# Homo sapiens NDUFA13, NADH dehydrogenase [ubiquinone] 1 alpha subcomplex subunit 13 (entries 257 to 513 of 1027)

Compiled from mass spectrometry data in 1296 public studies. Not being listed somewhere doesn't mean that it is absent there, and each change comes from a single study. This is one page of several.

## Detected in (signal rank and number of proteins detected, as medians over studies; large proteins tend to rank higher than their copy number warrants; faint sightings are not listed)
  NT2 cells — no. 1400 of 6100 (2 studies, 1200 to 1600)
  esophageal epithelium — no. 870 of 2500 (1 study)
  lung endothelial cells — no. 1600 of 8500 (1 study)
  colorectal cancer organoids — no. 1400 of 6200 (3 studies, 420 to 2200)
  pancreatic ductal adenocarcinoma xenograft (Homo sapiens with Mus musculus) — no. 930 of 2800 (1 study)
  DU145 cells — no. 1400 of 6200 (2 studies, 920 to 1800)
  DKFZ-BT40 cells — no. 1300 of 5600 (1 study)
  22Rv1 cells — no. 1200 of 5100 (9 studies, middle half 1100 to 1500)
  ileal surface epithelium — no. 570 of 1100 (1 study)
  ileum — no. 1000 of 3500 (1 study)
  cancer-associated fibroblasts — no. 1400 of 6700 (2 studies, 560 to 2300)
  stem cell-derived islets — no. 1200 of 4700 (1 study)
  KM12 cells — no. 1300 of 5500 (2 studies, 270 to 2400)
  NCI-H23 cells — no. 1400 of 6100 (2 studies, 880 to 1900)
  melanoma — no. 1400 of 6100 (2 studies, 800 to 2000)
  ventricular zone — no. 910 of 2600 (1 study)
  induced pluripotent stem cells — no. 1500 of 7200 (19 studies, middle half 1100 to 2000)
  hepatocyte spheroids — no. 1000 of 3200 (3 studies, 750 to 1200)
  BLM cells — no. 1600 of 7700 (1 study)
  proximal tubular epithelial cells — no. 1400 of 6400 (1 study)
  lung alveoli — no. 740 of 1700 (1 study)
  SaOS-2 cells — no. 1300 of 5400 (2 studies, 1100 to 1600)
  colon — no. 1200 of 4300 (8 studies, middle half 1100 to 2000)
  stratum corneum — no. 1100 of 3500 (1 study)
  Calu-3 cells — no. 1600 of 7400 (2 studies, 1000 to 2100)
  brain organoids (Homo sapiens with Oropouche virus) — no. 1300 of 5200 (1 study)
  aortic valve — no. 1100 of 3800 (1 study)
  NCI-H1975 cells — no. 1600 of 7900 (1 study)
  nucleus pulposus — no. 530 of 830 (1 study)
  SNU-387 cells — no. 1500 of 6300 (2 studies, 1100 to 1800)
  astrocytes — no. 1300 of 4800 (2 studies, 800 to 1700)
  Ramos cells — no. 1200 of 4500 (5 studies, 770 to 2600)
  iPSC-derived astrocytes — no. 1500 of 6800 (4 studies, 650 to 2300)
  gingival fibroblasts (Homo sapiens with Human alphaherpesvirus 1) — no. 1300 of 5200 (1 study)
  MUTZ-3 cells — no. 1200 of 4200 (1 study)
  pancreas — no. 1300 of 4500 (5 studies, 210 to 1600)
  endothelial colony forming cells — no. 1700 of 8300 (1 study)
  platelets — no. 1000 of 2800 (4 studies, 860 to 1100)
  thoracic aorta — no. 1500 of 6800 (1 study)
  liver endothelial cells — no. 1700 of 8400 (1 study)
  MCF10A cells — no. 1400 of 5600 (9 studies, middle half 1100 to 1600)
  PNT1A cells — no. 1400 of 5300 (1 study)
  LUHMES cells — no. 1300 of 4700 (2 studies, 1200 to 1400)
  visceral adipose tissue — no. 920 of 2400 (2 studies, 750 to 1100)
  HepaRG cells — no. 890 of 2200 (3 studies, 660 to 1300)
  OE33 cells — no. 1300 of 4600 (2 studies)
  decidua — no. 830 of 1900 (1 study)
  HCC1937 cells — no. 1200 of 4100 (1 study)
  QH cells — no. 1100 of 3500 (1 study)
  A549-ACE2 cells (Homo sapiens with Severe acute respiratory syndrome-related coronavirus) — no. 1400 of 5700 (1 study)
  OVCAR-8 cells — no. 1500 of 6000 (1 study)
  KYSE-270 cells — no. 1700 of 8300 (1 study)
  A1847 cells — no. 1300 of 4400 (1 study)
  HEK293T cells — no. 1400 of 5500 (42 studies, middle half 1000 to 1800)
  pericytes — no. 1600 of 6500 (1 study)
  hepatic stellate cells — no. 1500 of 6400 (1 study)
  iPSC-derived neurons — no. 1600 of 6800 (6 studies, 460 to 2100)
  A549 cells (Homo sapiens with Influenza A virus) — no. 1600 of 7100 (4 studies, 1000 to 2500)
  LM3 cells — no. 1400 of 5300 (1 study)
  cortical organoids — no. 1400 of 4900 (3 studies, 1300 to 1600)
  granulosa cells — no. 1200 of 4000 (4 studies, 720 to 1500)
  RPMI-8226 cells — no. 1500 of 6200 (2 studies, 580 to 2500)
  SK-OV-3 cells — no. 1400 of 4800 (3 studies, 1400 to 1700)
  cerebral organoids — no. 1400 of 5400 (7 studies, 740 to 2600)
  intracellular in epithelial cells (Pseudomonas aeruginosa with Homo sapiens) — no. 1300 of 4200 (1 study)
  brain endothelial cells — no. 1800 of 8500 (1 study)
  gingival epithelial cells — no. 670 of 1100 (1 study)
  aortic endothelial cells — no. 1800 of 8600 (1 study)
  intestinal epithelial cell monolayers — no. 1500 of 5500 (1 study)
  ascending colon — no. 940 of 2300 (1 study)
  CD4+CCR6+ T cells — no. 1400 of 5000 (1 study)
  SCaBER cells — no. 1500 of 5400 (1 study)
  differentiated neural progenitor cells — no. 1500 of 5900 (1 study)
  monocytes (Homo sapiens with Zika virus) — no. 1100 of 2800 (1 study)
  peripheral blood leukocytes — no. 1300 of 4100 (1 study)
  thyroid gland — no. 1300 of 4100 (2 studies, 1100 to 1500)
  OCI-AML5 cells — no. 1500 of 5900 (1 study)
  LP-1 cells — no. 1800 of 8100 (1 study)
  intrahepatic cholangiocarcinoma cell lines — no. 1000 of 2700 (1 study)
  intervertebral disc (Homo sapiens with Mycobacterium tuberculosis) — no. 750 of 1400 (1 study)
  pancreatic islets — no. 1400 of 4700 (3 studies, 320 to 2400)
  HPNE cells — no. 1400 of 4900 (1 study)
  AC16 cells — no. 1600 of 6500 (2 studies, 1200 to 2000)
  pancreatic stroma — no. 1500 of 5300 (1 study)
  WM239A cells — no. 1700 of 7200 (1 study)
  VM-Cub-1 cells — no. 990 of 2400 (1 study)
  cardiac endothelial cells — no. 1900 of 8400 (1 study)
  conventional CD4+ T cells — no. 1100 of 3000 (1 study)
  HFE145 cells — no. 1000 of 2400 (1 study)
  SIG-M5 cells — no. 1600 of 5800 (1 study)
  CaOV3 cells — no. 1500 of 5000 (1 study)
  carotid atherosclerotic plaque — no. 1400 of 4400 (1 study)
  olfactory bulb — no. 1100 of 3000 (2 studies, 880 to 1400)
  skin — no. 1200 of 3600 (8 studies, middle half 1000 to 1800)
  brown adipocytes — no. 1100 of 3100 (1 study)
  Calu-3 cells (Homo sapiens with Severe acute respiratory syndrome coronavirus 2) — no. 1800 of 7400 (4 studies, 1100 to 3300)
  CD3+ T cells — no. 1200 of 3100 (1 study)
  SK-MEL-147 cells — no. 1800 of 8000 (1 study)
  chronic lymphocytic leukemia cells — no. 1300 of 3800 (3 studies, 1300 to 1500)
  colorectal tumor — no. 1300 of 4000 (5 studies, 530 to 1900)
  pericytes (Homo sapiens with Severe acute respiratory syndrome coronavirus 2) — no. 1700 of 6500 (1 study)
  MKL-1 cells (Homo sapiens with Merkel cell polyomavirus) — no. 1300 of 3900 (1 study)
  melanoma tumor — no. 1100 of 2700 (1 study)
  WaGa cells (Homo sapiens with Merkel cell polyomavirus) — no. 1400 of 4200 (1 study)
  pancreatic cancer cells — no. 1700 of 6300 (3 studies, 720 to 1800)
  H292 cells — no. 860 of 1700 (1 study)
  NT2-D1 cells — no. 1500 of 4800 (1 study)
  sonicate fluid — no. 1100 of 2700 (1 study)
  macrophages — no. 1300 of 3600 (2 studies, 280 to 2300)
  HEK293A cells — no. 1400 of 4400 (1 study)
  MO3.13 cells — no. 940 of 2000 (1 study)
  MCF7-TR cells — no. 1200 of 3100 (1 study)
  acute myeloid leukemia cells — no. 1400 of 4300 (1 study)
  regulatory T cells — no. 1200 of 3100 (1 study)
  HFF-1 cells — no. 1500 of 4700 (4 studies, 800 to 1600)
  H460 cells — no. 1500 of 4800 (2 studies, 1400 to 1600)
  hTERT RPE-1 cells — no. 1800 of 7100 (3 studies, 1400 to 4300)
  astrocytes (Homo sapiens with Human immunodeficiency virus 1 with Severe acute respiratory syndrome coronavirus 2) — no. 1600 of 5600 (1 study)
  tonsil — no. 1500 of 5000 (1 study)
  A549 cells (Homo sapiens with Human adenovirus C serotype 5) — no. 1600 of 5600 (1 study)
  EOL-1 cells — no. 1600 of 5900 (1 study)
  pericytes (Homo sapiens with Human immunodeficiency virus 1 with Severe acute respiratory syndrome coronavirus 2) — no. 1700 of 6500 (1 study)
  HFF-1 cells (Homo sapiens with Human betaherpesvirus 5) — no. 1500 of 5100 (1 study)
  Huh7 xenograft tumor (Homo sapiens with Mus musculus) — no. 1400 of 4400 (1 study)
  honeycomb cyst airway — no. 1300 of 3500 (1 study)
  OE19 cells — no. 1200 of 3200 (1 study)
  K562 cells — no. 1700 of 6000 (18 studies, middle half 1200 to 2700)
  urinary bladder — no. 1200 of 3100 (2 studies, 1000 to 1400)
  HK-2 cells — no. 1500 of 4600 (2 studies, 1300 to 1600)
  Ewing sarcoma cells — no. 1900 of 7300 (1 study)
  ReN-derived astrocytes — no. 1100 of 2300 (1 study)
  iPSC-derived podocytes — no. 1300 of 3400 (1 study)
  T47D cells — no. 1300 of 3600 (7 studies, 620 to 4000)
  CD34+ bone marrow cells — no. 1400 of 4100 (1 study)
  2-cell embryo — no. 1700 of 6100 (1 study)
  lentoid bodies — no. 2100 of 8700 (1 study)
  glioblastoma stem cells — no. 1200 of 2900 (2 studies, 760 to 1600)
  glioblastoma cells — no. 1300 of 3600 (7 studies, 830 to 3100)
  pancreatic tumor epithelium — no. 1300 of 3200 (1 study)
  tubulointerstitium — no. 800 of 1300 (1 study)
  MM.1S cells — no. 1700 of 5600 (8 studies, middle half 840 to 2600)
  bone marrow mesenchymal stromal cells — no. 1500 of 4800 (2 studies, 1000 to 2100)
  AGS cells — no. 1600 of 5300 (3 studies, 1400 to 1600)
  HaCaT cells — no. 1400 of 3900 (5 studies, 150 to 2000)
  pheochromocytoma cells — no. 1300 of 3600 (1 study)
  C-28/I2 cells — no. 1400 of 3800 (1 study)
  OMM2.3 cells — no. 1300 of 3300 (1 study)
  blood outgrowth endothelial cells — no. 2000 of 8300 (1 study)
  bladder cancer cell lines — no. 1600 of 4900 (1 study)
  fibroblastic foci — no. 810 of 1300 (1 study)
  H1944 cells — no. 1200 of 2700 (1 study)
  SH-SY5Y cells — no. 1900 of 7300 (14 studies, middle half 1300 to 2900)
  T24 cells — no. 1700 of 5700 (3 studies, 1300 to 4000)
  bone marrow plasma cells — no. 1600 of 4900 (2 studies, 240 to 3000)
  JHOC-5 cells — no. 1900 of 6900 (2 studies)
  astrocytes (Homo sapiens with Severe acute respiratory syndrome coronavirus 2) — no. 1700 of 5600 (1 study)
  HT-1080 cells — no. 1600 of 5000 (5 studies, 1000 to 2900)
  BT-474 cells — no. 2000 of 7700 (2 studies, 1400 to 2600)
  MFM223 and MDA-MB-231 cells — no. 1900 of 6900 (1 study)
  monocytes — no. 1300 of 3000 (3 studies, 1000 to 2100)
  Kasumi-1 cells — no. 1700 of 5200 (2 studies, 1000 to 2300)
  placenta barrier model — no. 1900 of 7000 (1 study)
  dermal lymphatic endothelial cells — no. 1600 of 4600 (1 study)
  epidermis — no. 1100 of 2300 (3 studies, 600 to 1100)
  Expi293F cells — no. 1400 of 3400 (1 study)
  colon mucosa — no. 1400 of 3700 (4 studies, 1000 to 1800)
  OCI-AML2 cells — no. 1700 of 5200 (2 studies, 1400 to 1900)
  DLD-1 cells — no. 1600 of 4600 (7 studies, 890 to 2600)
  umbilical cord blood — no. 1100 of 2200 (1 study)
  chorionic villi — no. 910 of 1500 (1 study)
  SeAx cells — no. 1400 of 3500 (1 study)
  Panc-1 cells — no. 1800 of 6200 (6 studies, 520 to 3100)
  A673 cells — no. 1800 of 5900 (2 studies, 1700 to 1900)
  germinal vesicle oocytes — no. 1800 of 6000 (1 study)
  epidermis of skin equivalent — no. 1400 of 3700 (1 study)
  thrombus — no. 1100 of 2300 (1 study)
  placental villi (Homo sapiens with Zika virus) — no. 1300 of 3200 (1 study)
  IMR-32 cells — no. 1300 of 3200 (1 study)
  PLB-985 cells — no. 1800 of 5900 (1 study)
  blood — no. 1400 of 3400 (1 study)
  CHLA-266 cells — no. 1200 of 2700 (1 study)
  epithelium overlying fibroblastic foci — no. 1200 of 2500 (1 study)
  ovarian tumor — no. 2000 of 7300 (3 studies, 580 to 2500)
  HUVEC — no. 1900 of 6500 (5 studies, 370 to 2300)
  brain microvascular endothelial cells — no. 1700 of 4900 (5 studies, 1400 to 2200)
  thyroid — no. 1100 of 1900 (2 studies, 1000 to 1100)
  MOLT-4 cells — no. 1900 of 6100 (1 study)
  ARPE-19 cells — no. 2000 of 6600 (2 studies, 1300 to 2600)
  urothelial tumoroids — no. 1500 of 3800 (1 study)
  cervical squamous cell carcinoma cells — no. 1900 of 6300 (1 study)
  valve interstitial cells — no. 2100 of 7600 (1 study)
  OECM-1 cells — no. 2000 of 6700 (1 study)
  COR-L24 cells — no. 2200 of 8500 (1 study)
  OPM-2 cells — no. 2200 of 8100 (1 study)
  RT-112 cells — no. 1200 of 2600 (1 study)
  SK-N-BE(2) cells (Homo sapiens with Human alphaherpesvirus 3) — no. 1800 of 5600 (1 study)
  B-ALL cells — no. 1100 of 1800 (1 study)
  HCT116 cells — no. 1900 of 5800 (27 studies, middle half 1300 to 2200)
  paraganglioma — no. 1500 of 3500 (1 study)
  LPS141 cells — no. 2000 of 6600 (1 study)
  neurons — no. 1900 of 5800 (1 study)
  THP-1 macrophages — no. 1900 of 5500 (6 studies, 870 to 4500)
  HFF-1 cells (Homo sapiens with Monkeypox virus) — no. 1400 of 3000 (1 study)
  skin-derived mast cells — no. 1600 of 4100 (1 study)
  small airway — no. 1300 of 2600 (1 study)
  SD-1 cells — no. 1900 of 5700 (1 study)
  air-liquid interface bronchial epithelial cultures (Homo sapiens with Rhinovirus C) — no. 1100 of 1900 (1 study)
  appendix — no. 1100 of 2000 (1 study)
  GAMG cells — no. 2100 of 7000 (2 studies, 1600 to 2600)
  lung — no. 1900 of 5800 (5 studies, 1600 to 5100)
  KG-1a cells — no. 2000 of 6000 (1 study)
  HPAF-II cells — no. 1500 of 3400 (2 studies, 950 to 2000)
  SK-BR-3 cells — no. 1700 of 4400 (2 studies, 1200 to 2200)
  gingiva — no. 960 of 1400 (1 study)
  KG-1 cells — no. 2000 of 6000 (1 study)
  NCI-H929 cells — no. 2400 of 8500 (1 study)
  endothelial cells — no. 1300 of 2700 (2 studies, 630 to 2000)
  T cells — no. 1600 of 3900 (6 studies, 1300 to 1800)
  lung tumor — no. 1600 of 4100 (4 studies, 1300 to 3000)
  placental villi — no. 1500 of 3200 (1 study)
  MM6 cells — no. 2000 of 5900 (1 study)
  liver spheroids — no. 1600 of 3700 (2 studies, 720 to 2400)
  A549-ACE2 cells (Homo sapiens with Severe acute respiratory syndrome coronavirus 2) — no. 1900 of 5700 (3 studies, 1400 to 4100)
  SUIT-2 cells — no. 1300 of 2500 (1 study)
  SW1990 cells — no. 2200 of 7000 (1 study)
  OCI-AML3 cells — no. 1700 of 4300 (3 studies, 1400 to 1800)
  NB4 cells — no. 1800 of 4900 (2 studies, 1500 to 2100)
  bronchial epithelial cells (Homo sapiens with Severe acute respiratory syndrome-related coronavirus) — no. 1900 of 5400 (1 study)
  A549-ACE2 cells — no. 2000 of 5700 (3 studies, 1600 to 3800)
  pancreatic tumor — no. 2300 of 7600 (3 studies, 1400 to 5800)
  H1975 cells — no. 1400 of 3000 (1 study)
  RERF-LC-KJ cells — no. 1500 of 3300 (1 study)
  intervertebral disc — no. 970 of 1400 (1 study)
  monocyte-derived mature dendritic cells (Homo sapiens with Human alphaherpesvirus 2) — no. 1600 of 3900 (1 study)
  mature scar — no. 980 of 1400 (1 study)
  HEL92.1.7 cells — no. 2000 of 5800 (1 study)
  THP-1 cells (Homo sapiens with Semliki Forest virus) — no. 1800 of 4900 (1 study)
  WI-38 cells — no. 1300 of 2500 (1 study)
  bronchial epithelial cells (Homo sapiens with Severe acute respiratory syndrome coronavirus 2) — no. 1900 of 5400 (1 study)
  MCF-7 cells — no. 1800 of 4700 (27 studies, middle half 1100 to 2700)
  RPE1 cells — no. 1800 of 4600 (3 studies, 920 to 2500)
  colon cancer cells — no. 2100 of 6100 (1 study)
  2102Ep cells — no. 1500 of 3200 (1 study)
  Huh7 cells (Homo sapiens with Severe acute respiratory syndrome coronavirus 2) — no. 2300 of 7600 (1 study)
  VL-17A cells — no. 2100 of 6100 (1 study)
  brainstem organoids — no. 1500 of 3000 (1 study)
  SET-2 cells — no. 2100 of 5900 (1 study)
  synovial fibroblasts — no. 2100 of 6000 (1 study)
  RPTEC/TERT1 cells — no. 1700 of 4000 (1 study)
  Ewing sarcoma xenograft tumors (Homo sapiens with Mus musculus) — no. 2000 of 5600 (1 study)
  RKO cells — no. 2100 of 5900 (7 studies, 1000 to 4400)
  bone marrow reticulocytes — no. 1100 of 1700 (1 study)
  EA.hy926 cells — no. 2400 of 7900 (2 studies, 1900 to 2900)
  double-positive cells — no. 2100 of 5800 (1 study)
  HEL cells — no. 2000 of 5500 (1 study)
  synovial membrane — no. 2300 of 7000 (1 study)
  HUVEC-CS cells — no. 2100 of 5900 (1 study)